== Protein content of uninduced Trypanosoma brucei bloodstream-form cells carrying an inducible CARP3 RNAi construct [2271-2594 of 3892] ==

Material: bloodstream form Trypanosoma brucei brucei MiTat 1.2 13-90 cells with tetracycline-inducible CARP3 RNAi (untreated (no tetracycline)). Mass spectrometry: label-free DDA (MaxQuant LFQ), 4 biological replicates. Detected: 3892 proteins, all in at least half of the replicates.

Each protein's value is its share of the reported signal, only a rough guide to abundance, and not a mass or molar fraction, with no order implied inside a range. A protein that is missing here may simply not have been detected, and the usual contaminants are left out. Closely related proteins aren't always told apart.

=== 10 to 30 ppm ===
gene	name
REH2	RNA editing associated helicase 2
Tb06.3A7.960	hypothetical protein
Tb10.v4.0041	PUB domain containing protein, putative
Tb11.v5.0489	retrotransposon hot spot (RHS) protein, putative
Tb927.1.1220	RWD domain-containing protein
Tb927.1.1370	rRNA biogenesis protein, putative
Tb927.1.1420	conserved protein, unknown function
Tb927.1.1540	Tubulin/FtsZ family, putative
Tb927.1.1630	transcription elongation factor 1 homolog
Tb927.1.1930	phosphatidylinositol 3-kinase, putative
Tb927.1.240	retrotransposon hot spot protein (RHS, pseudogene), putative
Tb927.1.2970	Uncharacterized protein
Tb927.1.3010	mRNA processing protein, putative
Tb927.1.3050	tRNA (Uracil-5-)-methyltransferase, putative
Tb927.1.3270	BRO1 domain-containing protein
Tb927.1.4340	Uncharacterized protein
Tb927.1.4410	SUMO-interacting motif-containing protein
Tb927.1.4740	FAM91 N-terminus/FAM91 C-terminus, putative
Tb927.1.5100	expression site-associated gene 2 (ESAG2) protein, putative
Tb927.1.5170	variant surface glycoprotein (VSG)-related, putative
Tb927.1.740	phosphatidylinositol-4-phosphate 5-kinase related
Tb927.1.90	retrotransposon hot spot protein (RHS, pseudogene), putative
Tb927.10.10280	microtubule-associated protein, putative
Tb927.10.10840	Enriched in surface-labeled proteome protein 15
Tb927.10.11140	hypothetical protein, conserved
Tb927.10.11150	hypothetical protein, conserved
Tb927.10.11340	hypothetical protein, conserved
Tb927.10.11360	protein phosphatase 2A regulatory subunit, putative
Tb927.10.11520	mitochondrial import inner membrane translocase subunit tim13
Tb927.10.11610	SKP1-like protein
Tb927.10.12490	kinesin, putative
Tb927.10.12670	hypothetical protein, conserved
Tb927.10.12850	ttaggg binding factor
Tb927.10.12870	Basal body protein
Tb927.10.13290	ethanolamine phosphotransferase (EPT)
Tb927.10.13510	zinc metallopeptidase, putative
Tb927.10.13650	ADP-ribosylation factor-like protein 2-binding protein, putative
Tb927.10.13830	chaperone protein DnaJ, putative
Tb927.10.13980	btb/poz domain containing protein, putative
Tb927.10.14300	MEKK-related kinase 1, putative
Tb927.10.14360	U2 small nuclear ribonucleoprotein 40K
Tb927.10.15170	hypothetical protein, conserved
Tb927.10.15290	tubulin binding cofactor c, putative
Tb927.10.15540	predicted VPS53-like domain protein
Tb927.10.1720	ATP-dependent DEAD/H RNA helicase, putative
Tb927.10.1900	DNA topoisomerase IA, putative
Tb927.10.2570	lysosomal alpha-mannosidase precursor, putative
Tb927.10.260	BolA-like protein, putative
Tb927.10.3110	DNA primase large subunit, putative
Tb927.10.3330	DDRGK domain containing protein, putative
Tb927.10.3700	AMP-activated protein kinase, gamma regulatory subunit
Tb927.10.3810	Nucleoporin NUP65
Tb927.10.4040	3-keto-dihydrosphingosine reductase
Tb927.10.4260	hypothetical protein, conserved
Tb927.10.4620	peptidyl-prolyl cis-trans isomerase, putative
Tb927.10.4890	zinc-finger of a C2HC-type, putative
Tb927.10.4990	cdc2-related kinase 3
Tb927.10.510	Present in the outer mitochondrial membrane proteome 19
Tb927.10.5120	
Tb927.10.5260	C2 domain containing protein, putative
Tb927.10.5870	Flagellum attachment zone protein 25
Tb927.10.5980	leucine-rich repeat protein (LRRP), putative
Tb927.10.600	Mitochondrial ribosomal protein L29
Tb927.10.6230	MORN repeat containing protein
Tb927.10.6260	ATP-dependent DEAD/H RNA helicase, putative
Tb927.10.6320	CBF/Mak21 family, putative
Tb927.10.6650	G10 protein homologue, putative
Tb927.10.6820	hypothetical protein, conserved
Tb927.10.6870	short-chain dehydrogenase, putative
Tb927.10.710	hypothetical protein, conserved
Tb927.10.7120	hypothetical protein, conserved
Tb927.10.7130	hypothetical protein, conserved
Tb927.10.7200	TPR repeat, putative
Tb927.10.7550	hypothetical protein, conserved
Tb927.10.7770	hypothetical protein
Tb927.10.7790	ubiquitin fusion degradation protein, putative
Tb927.10.7940	methyltransferase, putative
Tb927.10.8710	centrin-3
Tb927.10.880	thymidine kinase
Tb927.10.9410	Selenophosphate synthetase 2
Tb927.10.9450	invariant surface glycoprotein, putative
Tb927.10.9560	oxidoreductase, putative
Tb927.11.10120	hypothetical protein, conserved
Tb927.11.10520	kinetoplastid kinetochore protein 2
Tb927.11.10650	Adaptor protein complex AP-3 subunit beta-3
Tb927.11.10740	vacuolar sorting-associated protein-like, putative
Tb927.11.11260	hypothetical protein, conserved
Tb927.11.1160	Region in Clathrin and VPS, putative
Tb927.11.11720	FG-GAP repeat protein, putative
Tb927.11.11760	hypothetical protein, conserved
Tb927.11.11790	R3H domain containing protein, putative
Tb927.11.12060	Peroxisomal biogenesis factor 11 (PEX11), putative
Tb927.11.12500	hypothetical protein, conserved
Tb927.11.12610	cyclin 1
Tb927.11.1270	Mitochondrial ATP synthase subunit, putative
Tb927.11.12720	hypothetical protein, conserved
Tb927.11.13000	phospholipid-transporting ATPase, putative
Tb927.11.13380	ATP-dependent helicase, putative
Tb927.11.13570	hypothetical protein, conserved
Tb927.11.13610	rhodanese-like domain containing protein, putative
Tb927.11.13640	J-binding protein
Tb927.11.13820	hypothetical protein, conserved
Tb927.11.1390	class I transcription factor A, subunit 1
Tb927.11.1410	class I transcription factor A, subunit 3
Tb927.11.14170	hypothetical protein, conserved
Tb927.11.14360	mitochondrial carrier protein
Tb927.11.14910	protein phosphatase 2C, putative
Tb927.11.15860	L-Lysine transport protein, putative
Tb927.11.16020	RNA-binding protein, putative
Tb927.11.16380	TPR repeat, putative
Tb927.11.16390	cyclin dependent kinases regulatory subunit, putative
Tb927.11.16980	chaperone protein DnaJ, putative
Tb927.11.1930	ubiquitin carboxyl-terminal hydrolase, putative
Tb927.11.2030	hypothetical protein, conserved
Tb927.11.2070	hypothetical protein, conserved
Tb927.11.2190	MICOS complex subunit MIC10-2
Tb927.11.2340	hypothetical protein, conserved
Tb927.11.2510	NUC173 domain containing protein, putative
Tb927.11.2660	Golgi reassembly stacking protein (GRASP homologue), putative
Tb927.11.280	hypothetical protein, conserved
Tb927.11.2940	hypothetical protein, conserved
Tb927.11.3060	Phosphate transport (Pho88), putative
Tb927.11.3130	glycosomal transporter (GAT2)
Tb927.11.3160	hypothetical protein, conserved
Tb927.11.3370	hypothetical protein
Tb927.11.3910	hypothetical protein, conserved
Tb927.11.4230	hypothetical protein, conserved
Tb927.11.440	conserved protein
Tb927.11.4470	ULK family serine/threonine-protein kinase, putative
Tb927.11.4570	Ras-related protein Rab5B
Tb927.11.460	predicted WD40 repeat protein
Tb927.11.4690	mitochondrial DNA polymerase I protein B
Tb927.11.4980	ATP-dependent DEAD/H RNA helicase, putative
Tb927.11.5220	chaperone protein DnaJ, putative
Tb927.11.530	RNA-binding protein, putative
Tb927.11.5390	mitochondrial import inner membrane translocase subunit, putative
Tb927.11.5700	hypothetical protein, conserved
Tb927.11.5820	Inhibitor of apoptosis-promoting Bax1, putative
Tb927.11.600	Mitochondrial ATP synthase subunit, putative
Tb927.11.6540	hypothetical protein, conserved
Tb927.11.6600	conserved protein, unknown function
Tb927.11.6630	3-methylcrotonoyl-CoA carboxylase beta subunit, putative
Tb927.11.6660	Tex-like protein N-terminal domain/Helix-hairpin-helix motif containing protein, putative
Tb927.11.6920	hypothetical protein, conserved
Tb927.11.7210	eukaryotic translation initiation factor 2-alpha kinase 1, putative
Tb927.11.7280	DNA-direcetd RNA polymerase II, subunit 9, putative
Tb927.11.7310	RNA binding protein, putative
Tb927.11.7420	phosphoadenosine phosphosulfate reductase-like protein
Tb927.11.7530	long-chain-fatty-acid-CoA ligase, putative
Tb927.11.7820	endonuclease/exonuclease/phosphatase, putative
Tb927.11.8300	hypothetical protein, conserved
Tb927.11.840	sodium/hydrogen exchanger, putative
Tb927.11.8820	glutathionylspermidine synthetase, putative
Tb927.11.9170	DNA topoisomerase III, putative
Tb927.11.9480	tubulin binding cofactor c, putative
Tb927.11.9970	Small acidic protein family, putative
Tb927.2.1100	retrotransposon hot spot protein 3 (RHS3), degenerate
Tb927.2.1850	Tetratricopeptide repeat, putative
Tb927.2.2230	hypothetical protein, conserved
Tb927.2.2670	histone H4 variant
Tb927.2.3370	UDP-Gal or UDP-GlcNAc-dependent glycosyltransferase, putative
Tb927.2.3990	GRIP-related Arf-binding domain containing protein, putative
Tb927.2.4160	hypothetical protein, conserved
Tb927.2.4510	cdc2-related kinase 9
Tb927.2.4830	TFIIF-stimulated CTD phosphatase, putative
Tb927.2.510	retrotransposon hot spot protein 4 (RHS4), putative
Tb927.2.5850	small nuclear ribonucleoprotein SmD2
Tb927.2.6080	hypothetical protein, conserved
Tb927.3.1020	Flagellum attachment zone protein 13
Tb927.3.1130	DNA polymerase delta subunit 2, putative
Tb927.3.1560	TRF-Interacting Factor 2
Tb927.3.1810	hypothetical protein, conserved
Tb927.3.2190	Capping enzyme RNA triphosphatase 1
Tb927.3.2210	KIF-1 binding protein C terminal, putative
Tb927.3.2290	chaperone protein DnaJ, putative
Tb927.3.2680	Ubiquitin-like domain containing protein, putative
Tb927.3.2880	Mitochondrial ATP synthase subunit, putative
Tb927.3.4510	hypothetical protein, conserved
Tb927.3.4560	5-AMP-activated protein kinase catalytic subunit alpha, putative
Tb927.3.5470	hypothetical protein, conserved
Tb927.3.5570	syntaxin, putative
Tb927.3.800	Vacuolar iron transporter 1, putative
Tb927.4.1040	hypothetical protein, conserved
Tb927.4.1250	peroxisome biogenesis factor 1, putative
Tb927.4.1510	phospholipid-translocating ATPase, putative
Tb927.4.1600	AAA domain containing protein, putative
Tb927.4.2170	hypothetical protein, conserved
Tb927.4.2360	hypothetical protein, conserved
Tb927.4.2630	ATP-dependent DEAD/H RNA helicase, putative
Tb927.4.2640	hypothetical protein, conserved
Tb927.4.2710	ubiquitin-conjugating enzyme E2, putative
Tb927.4.3040	Enriched in surface-labeled proteome protein 11
Tb927.4.3130	Component of motile flagella 18
Tb927.4.3140	Ribosome maturation protein SDO1
Tb927.4.3180	hypothetical protein, conserved
Tb927.4.3300	mitochondrial ATP-dependent zinc metallopeptidase, putative
Tb927.4.3540	hypothetical protein, conserved
Tb927.4.3560	protein phoshatase 1, putative
Tb927.4.3680	protein phosphatase 2C, putative
Tb927.4.3770	calcium/calmodulin-dependent protein kinase, putative
Tb927.4.4470	adenylyl cyclase
Tb927.4.4570	hypothetical protein, conserved
Tb927.4.4580	hypothetical protein, conserved
Tb927.4.4650	diphthine synthase, putative
Tb927.4.5110	kinetoplastid kinetochore protein 8
Tb927.4.730	Peptidase family C78, putative
Tb927.4.810	expression site-associated gene 5 (ESAG5) protein, putative
Tb927.4.850	hypothetical protein, conserved
Tb927.5.1270	Acidic leucine-rich nuclear phosphoprotein 32 family member
Tb927.5.1430	64 kDa invariant surface glycoprotein
Tb927.5.1560	ATP-dependent DEAD/H RNA helicase, putative
Tb927.5.1990	hypothetical protein, conserved
Tb927.5.2640	nicotinamide/nicotinic acid mononucleotide adenylyltransferase
Tb927.5.2760	UDP-Gal or UDP-GlcNAc-dependent glycosyltransferase, putative
Tb927.5.2900	histone deacetylase 4
Tb927.5.3010	Guide RNA binding complex protein 6
Tb927.5.3360	mitochondrial ribosomal protein L2
Tb927.5.3580	phosphoglycerate mutase protein, putative
Tb927.5.3920	Peroxisome biogenesis factor 6
Tb927.5.4270	ATP-dependent DEAD/H RNA helicase, putative
Tb927.5.4320	Pre-mRNA polyadenylation factor FIP1
Tb927.5.4330	dihydrolipoamide branched chain transacylase, putative
Tb927.5.970	class I transcription factor A, subunit 6
Tb927.6.1860	conserved protein
Tb927.6.1980	LMBR1-like membrane protein, putative
Tb927.6.2000	spliceosome-associated protein, putative
Tb927.6.2050	ribosome biogenesis regulatory protein (RRS1), putative
Tb927.6.2300	adenosine kinase, putative
Tb927.6.2320	hypothetical protein, conserved
Tb927.6.3020	hypothetical protein, conserved
Tb927.6.3030	hypothetical protein, conserved
Tb927.6.3240	hypothetical protein, conserved
Tb927.6.3310	cysteine peptidase, Clan CA, family C2, putative
Tb927.6.3810	hypothetical protein, conserved
Tb927.6.4180	FUN14 family, putative
Tb927.6.4260	hypothetical protein, conserved
Tb927.6.4340	small nuclear ribonucleoprotein, putative
Tb927.6.5000	Protein of unknown function (DUF773), putative
Tb927.6.815	hypothetical protein
Tb927.6.820	Pumilio homology domain family member 4
Tb927.7.1230	hypothetical protein, conserved
Tb927.7.1390	RNA-binding protein, putative
Tb927.7.2450	SUMO-interacting motif-containing protein
Tb927.7.2730	leucine-rich repeat protein (LRRP), putative
Tb927.7.2810	hypothetical protein, conserved
Tb927.7.3050	Mitochondrial SSU ribosomal protein, putative
Tb927.7.3070	UAA transporter family, putative
Tb927.7.3130	Transition Zone Protein 103 kDa
Tb927.7.3210	Pseudokinase, putative
Tb927.7.3310	Radial spoke head 1 homolog, putative
Tb927.7.3810	Cold-shock DNA-binding domain containing protein, putative
Tb927.7.3950	RNA-editing 3 terminal uridylyl transferase 1
Tb927.7.4510	Domain of unknown function (DUF4201), putative
Tb927.7.4740	hypothetical protein, conserved
Tb927.7.4810	HD domain containing protein, putative
Tb927.7.4840	hypothetical protein, conserved
Tb927.7.5110	hypothetical protein, conserved
Tb927.7.530	FYVE zinc finger, putative
Tb927.7.5450	lipin
Tb927.7.5530	hypothetical protein, conserved
Tb927.7.580	GTP-binding protein, putative
Tb927.7.6220	calcium/calmodulin-dependent protein kinase, putative
Tb927.7.6900	Sister chromatid cohesion protein 1
Tb927.7.7080	mitochondrial glycoprotein-like protein
Tb927.7.7230	nitroreductase
Tb927.7.7450	GTP-binding protein, putative
Tb927.7.7500	thymine-7-hydroxylase, putative
Tb927.7.960	CMGC/SRPK protein kinase, putative
Tb927.7.970	NMD3 family, putative
Tb927.8.1270	Nucleolar protein 54
Tb927.8.1320	hypothetical protein, conserved
Tb927.8.1420	acyl-CoA dehydrogenase, mitochondrial precursor, putative
Tb927.8.1770	hypothetical protein, conserved
Tb927.8.1790	hypothetical protein, conserved
Tb927.8.2160	p-glycoprotein
Tb927.8.2390	hypothetical protein, conserved
Tb927.8.3010	hook complex protein, conserved
Tb927.8.3380	succinate dehydrogenase iron-sulfur subunit
Tb927.8.3510	thymidylate kinase, putative
Tb927.8.4230	hypothetical protein, conserved
Tb927.8.4270	hypothetical protein, conserved
Tb927.8.4380	Archaic translocase of outer membrane 12 kDa subunit
Tb927.8.5170	hypothetical protein, conserved
Tb927.8.5300	hypothetical protein, conserved
Tb927.8.5740	proteasome 26S non-ATPase subunit 9, putative
Tb927.8.5960	hypothetical protein, conserved
Tb927.8.6050	hypothetical protein, conserved
Tb927.8.6200	tubulin folding cofactor D, putative
Tb927.8.6440	RNA-binding protein, putative
Tb927.8.7080	hypothetical protein, conserved
Tb927.8.7200	Region in Clathrin and VPS, putative
Tb927.8.800	Domain of unknown function (DUF3437), putative
Tb927.8.870	CAMK/CAMKL family protein kinase, putative
Tb927.9.10350	Snf7, putative
Tb927.9.10470	hypothetical protein, conserved
Tb927.9.11150	hypothetical protein, conserved
Tb927.9.11500	anaphase-promoting complex subunit 2
Tb927.9.11640	hypothetical protein, conserved
Tb927.9.11740	cyclophilin type peptidyl-prolyl cis-trans isomerase, putative
Tb927.9.11960	hypothetical protein, conserved
Tb927.9.12290	Peroxin 19
Tb927.9.12340	hypothetical protein, conserved
Tb927.9.13330	hypothetical protein, conserved
Tb927.9.15260	ubx domain containing protein, putative
Tb927.9.15290	CHAT domain containing protein, putative
Tb927.9.15470	kinesin, putative
Tb927.9.2050	membrane protein YIP1, putative
Tb927.9.2120	hypothetical protein, conserved
Tb927.9.2290	hypothetical protein, conserved
Tb927.9.2940	hypothetical protein, conserved
Tb927.9.3290	4F5 protein family, putative
Tb927.9.4250	hypothetical protein, conserved
Tb927.9.5380	Rab-GTPase-TBC domain containing protein, putative
Tb927.9.5650	E2-like ubiquitin-conjugation enzyme, putative
Tb927.9.6090	PTP1-interacting protein, 39 kDa
Tb927.9.7710	hypothetical protein, conserved
Tb927.9.7760	DENN (AEX-3) domain containing protein, putative
Tb927.9.7820	hypothetical protein, conserved
Tb927.9.8060	WAHD domain of WASH complex, putative
Tb927.9.9020	ribosome-interacting GTPase 2, putative
Tb927.9.9090	WD domain, G-beta repeat, putative
Tb927.9.9580	tubulin tyrosine ligase protein, putative
Tb927.9.9710	Histidine phosphatase superfamily (branch 1), putative
Tb927.9.9720	glucosidase II beta subunit-like protein, putative